Sus scrofa XP_003357366.1 coatomer subunit delta

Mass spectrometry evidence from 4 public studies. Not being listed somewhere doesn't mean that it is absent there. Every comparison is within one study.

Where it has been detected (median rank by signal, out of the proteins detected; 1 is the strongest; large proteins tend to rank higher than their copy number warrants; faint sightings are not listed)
  mandibular alveolar bone  rank 120 of 400 (1 study)
  maxillary alveolar bone  rank 130 of 430 (1 study)
  muscle satellite cells  rank 370 of 2700 (1 study)
  skeletal muscle  rank 970 of 1800 (2 studies, 840 to 1100)
  skeletal muscle (upper arm)  rank 1100 of 1600 (1 study)
  skeletal muscle (thigh)  rank 1100 of 1700 (1 study)
  heart  rank 1200 of 1700 (1 study)